**N-Undecanoylglycine**

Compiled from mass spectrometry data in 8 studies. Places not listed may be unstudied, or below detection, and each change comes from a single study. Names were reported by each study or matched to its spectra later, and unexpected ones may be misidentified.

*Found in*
larva (Danio rerio)	1 study
blood serum (Homo sapiens)	1 study
HOG cells (Homo sapiens)	1 study
saliva (Homo sapiens)	1 study
glioma stem cells (Homo sapiens)	1 study
brown adipose tissue (Rattus norvegicus)	1 study
urine (Rattus norvegicus)	1 study
cultured cells (Trypanosoma brucei brucei)	1 study

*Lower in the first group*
cultured bloodstream-form Trypanosoma brucei brucei strain 427 cells | MIPS15 (1 µM, 5 h) vs DMSO | 3.3× (n=4)